## Proteins of human MT10 metastatic prostate epithelial cells under DMSO vehicle (filter-aided digestion) (1 to 397 of 1591)

MT10 cells are epithelial cells derived from metastatic prostate cancer. These cells were grown with DMSO solvent alone as the control arm of an experiment testing mono(2-ethylhexyl) phthalate (MEHP), the main active metabolite of the plasticizer DEHP. Whole-cell proteins were digested by enhanced filter-aided sample preparation and measured by label-free mass spectrometry.

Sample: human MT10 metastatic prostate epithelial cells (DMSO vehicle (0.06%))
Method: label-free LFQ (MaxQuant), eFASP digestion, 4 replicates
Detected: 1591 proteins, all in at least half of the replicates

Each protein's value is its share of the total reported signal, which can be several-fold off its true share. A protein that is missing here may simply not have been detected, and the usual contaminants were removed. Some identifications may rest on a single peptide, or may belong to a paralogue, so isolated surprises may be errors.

ACTG1  3.4%
H4C1  2.8%
H2AC14  2.7%
GAPDH  2.3%
H2BC14  2%
PKM  1.8%
ANXA2  1.8%
ALDOA  1.4%
EEF1A1  1.4%
H3C15  1.3%
HSPA8  1.1%
HYOU1  1.1%
TUBA1C  1%
TUBB4B  1%
KRT8  0.98%
ENO1  0.94%
LDHA  0.9%
H1-4  0.85%
NPM1  0.84%
HSP90AA1  0.84%
YWHAZ  0.79%
PGK1  0.74%
FLNA  0.71%
EEF2  0.7%
KRT19  0.69%
HSPA5  0.68%
TPI1  0.67%
FASN  0.66%
PDIA3  0.66%
HNRNPA2B1  0.64%
YWHAE  0.64%
LDHB  0.61%
PPIA  0.6%
CFL1  0.57%
PRDX1  0.55%
HSP90B1  0.54%
ANXA1  0.54%
GSTP1  0.53%
KRT18  0.53%
PPIB  0.51%
SLC3A2  0.5%
HSP90AB1  0.49%
PFN1  0.48%
CSE1L  0.48%
AHNAK  0.47%
HNRNPK  0.44%
HSPD1  0.43%
NME2  0.43%
LMNA  0.42%
P4HB  0.42%
KRT7  0.4%
SFN  0.39%
RPLP2  0.36%
TAGLN2  0.35%
RPLP0  0.34%
MYH9  0.34%
HSPA1B  0.33%
UBA1  0.32%
S100A2  0.31%
RPL6  0.3%
S100A11  0.3%
ACTN4  0.3%
FSCN1  0.29%
G6PD  0.27%
RPS3  0.26%
CCT2  0.26%
HNRNPA1  0.26%
EIF4A1  0.26%
FLNB  0.25%
RPL4  0.25%
GPI  0.25%
PLEC  0.25%
TKT  0.25%
RPS25  0.25%
HNRNPC  0.25%
PRDX6  0.24%
RPL18  0.24%
EZR  0.24%
RPS20  0.24%
CALR  0.24%
TPM3  0.23%
PDIA6  0.23%
ANXA5  0.23%
RPS18  0.23%
FABP5  0.23%
RPS9  0.23%
MTHFD1  0.23%
SLC25A5  0.23%
PGAM1  0.23%
RPS12  0.22%
NCL  0.22%
PLS3  0.22%
RPL7  0.21%
TXN  0.21%
ACLY  0.21%
HSPE1  0.2%
YWHAB  0.2%
PTBP1  0.2%
P62158  0.2%
PHGDH  0.2%
KPNB1  0.2%
CCT4  0.2%
SERBP1  0.2%
TALDO1  0.2%
RPL7A  0.19%
RPS5  0.19%
SET  0.19%
HSPA9  0.19%
RPSA  0.18%
RPS19  0.18%
RAN  0.18%
ATP5F1B  0.18%
HNRNPU  0.18%
RPS27A  0.18%
RPS4X  0.18%
CANX  0.18%
MDH2  0.17%
RPS3A  0.17%
AKR1B1  0.17%
PCBP1  0.16%
EEF1D  0.16%
RPL12  0.16%
PCNA  0.16%
RPL8  0.16%
CCT8  0.16%
PRKDC  0.16%
VCL  0.16%
RPS16  0.15%
RPS2  0.15%
FUBP1  0.15%
RPL31  0.15%
RPS8  0.15%
TUBB  0.15%
LGALS3  0.15%
GOT2  0.15%
PABPC1  0.15%
LGALS1  0.15%
MYL6  0.15%
ACTC1  0.14%
HMGB1  0.14%
SHMT2  0.14%
CCT3  0.14%
PTMA  0.14%
SERPINB5  0.14%
HNRNPH1  0.14%
VCP  0.14%
RPS11  0.14%
RPL13  0.14%
HNRNPM  0.13%
DDX5  0.13%
YWHAQ  0.13%
RPL10A  0.13%
RPL14  0.13%
CLIC1  0.13%
COTL1  0.13%
RPL23A  0.13%
RPL5  0.13%
RPL23  0.13%
MAPRE1  0.13%
RPS13  0.13%
ATP1A1  0.12%
CAV1  0.12%
CTTN  0.12%
SERPINH1  0.12%
SYNCRIP  0.12%
EIF5A  0.12%
XRCC6  0.12%
EEF1G  0.12%
HNRNPD  0.12%
RPS26  0.12%
RPS14  0.12%
PA2G4  0.11%
HMGA1  0.11%
AHCY  0.11%
PCBP2  0.11%
PYGL  0.11%
PPA1  0.11%
PDLIM1  0.11%
MDH1  0.11%
RPL9  0.11%
ATP5F1A  0.11%
PSAP  0.11%
TCP1  0.11%
RAB1A  0.11%
RPL27  0.11%
RPL10  0.11%
RPS15A  0.11%
RACK1  0.11%
RPL15  0.11%
IQGAP1  0.11%
DUT  0.11%
UBE2N  0.11%
AARS1  0.11%
RPL27A  0.11%
ILF3  0.11%
CCT7  0.1%
PGD  0.1%
ACAT2  0.1%
RPL13A  0.1%
RAB7A  0.1%
NONO  0.1%
RPL32  0.1%
RPL29  0.099%
TUFM  0.099%
ATP1B3  0.099%
VDAC1  0.099%
ARF4  0.099%
TFRC  0.098%
RPL24  0.098%
MYL12A  0.098%
NQO1  0.097%
RPL28  0.097%
CCT5  0.096%
ILF2  0.094%
HMGCS1  0.094%
DDX39B  0.094%
PHB1  0.094%
SARS1  0.093%
RPS17  0.093%
PDIA4  0.092%
CAND1  0.092%
IMPDH2  0.091%
H1-0  0.091%
ACTN1  0.091%
RPL18A  0.091%
UGDH  0.09%
PARK7  0.089%
RPS21  0.089%
MATR3  0.088%
PRDX5  0.088%
TUBB2B  0.087%
RPL35  0.087%
S100A6  0.086%
YBX1  0.086%
BANF1  0.085%
RPS6  0.084%
AKR1C1  0.083%
ARF1  0.082%
RPLP1  0.082%
RPL3  0.081%
COPG1  0.081%
SCP2  0.081%
SFPQ  0.08%
LRRC59  0.08%
EIF4G1  0.08%
CSTB  0.079%
S100A13  0.079%
CCT6A  0.079%
RPS28  0.079%
HSD17B10  0.078%
SRSF1  0.078%
H2BC21  0.078%
WARS1  0.078%
G3BP1  0.077%
RPL36  0.077%
ATIC  0.077%
HNRNPF  0.077%
GOT1  0.076%
MYOF  0.076%
HNRNPA0  0.076%
TPT1  0.076%
CLTC  0.075%
SERPINB2  0.075%
HSPA4  0.074%
TPD52L2  0.074%
EEF1B2  0.074%
MACROH2A1  0.074%
PEBP1  0.074%
RPL35A  0.073%
RPL17  0.073%
NACA  0.073%
PSMA5  0.073%
RPL21  0.072%
RPL19  0.072%
HPRT1  0.072%
PSMA1  0.071%
PPP2R1A  0.071%
CKAP4  0.071%
RPS10  0.07%
ANXA8  0.07%
KHSRP  0.07%
GANAB  0.07%
TARS1  0.069%
DHX9  0.068%
FDPS  0.067%
IDH1  0.067%
FKBP3  0.067%
DDX6  0.067%
PSMD2  0.066%
ALDH1A3  0.065%
STIP1  0.065%
IPO5  0.064%
PNP  0.064%
LAMP2  0.063%
RPS7  0.063%
SPTAN1  0.063%
ANP32A  0.062%
NAMPT  0.061%
RUVBL1  0.061%
CHORDC1  0.06%
ERO1A  0.06%
HNRNPAB  0.06%
CTNNA1  0.059%
OAT  0.059%
JPT1  0.059%
ALCAM  0.059%
RALY  0.059%
SRSF3  0.059%
PSMA7  0.058%
STMN1  0.058%
XRCC5  0.058%
SRSF7  0.057%
RPL30  0.057%
HNRNPA3  0.057%
RTN4  0.057%
CAP1  0.057%
NME1  0.057%
COPB1  0.057%
EIF3B  0.056%
PGM1  0.056%
ANP32B  0.056%
PSME1  0.056%
TUBA1B  0.056%
SF3B2  0.056%
NAP1L1  0.056%
SNRPD2  0.055%
ERP29  0.055%
RAC1  0.055%
RHOA  0.055%
ATP2A2  0.054%
ANXA10  0.053%
GLO1  0.053%
APRT  0.053%
PARP1  0.053%
TUBA4A  0.053%
CKB  0.053%
RPL26  0.053%
TRIM28  0.052%
HSPH1  0.052%
DIAPH1  0.052%
PSAT1  0.052%
BCAP31  0.052%
SLC7A5  0.051%
HSPB1  0.051%
FUS  0.051%
EIF2S1  0.051%
RPL11  0.051%
TRIM29  0.05%
MSN  0.05%
TUBB6  0.05%
HMGB2  0.05%
PSMA6  0.05%
CBX3  0.05%
PSMC6  0.05%
ARHGDIA  0.049%
H2AZ2  0.049%
SUB1  0.049%
PRKCSH  0.049%
PSME2  0.048%
GARS1  0.048%
SEPTIN9  0.048%
CACYBP  0.047%
PHB2  0.047%
VDAC2  0.047%
HNRNPL  0.047%
YWHAG  0.047%
RAB6A  0.047%
NPEPPS  0.047%
GSTO1  0.046%
PSMD11  0.046%
PRDX3  0.046%
DBI  0.046%
VPS35  0.046%
FAU  0.046%
PAICS  0.046%
DNM1L  0.046%
EIF3A  0.045%
SRSF2  0.045%
RBMX  0.045%
RPS15  0.045%
GART  0.045%
C1QBP  0.045%
CNN3  0.044%
ST13  0.044%
RPL22  0.044%
RPL36A  0.044%
XPO1  0.043%
ALYREF  0.043%
HMGB3  0.043%
LTA4H  0.043%
CDC42  0.042%
EIF2S3  0.042%
RAD23B  0.042%
APEX1  0.042%
PTGES3  0.042%
SNRPB  0.042%
S100A10  0.041%

Keratins 8, 18, 19 and 7, the simple-epithelium keratins typical of glandular and carcinoma cells, rank among the abundant proteins, confirming the epithelial character. Core histones are prominent, as expected from a whole-cell digest, together with glycolytic enzymes and chaperones.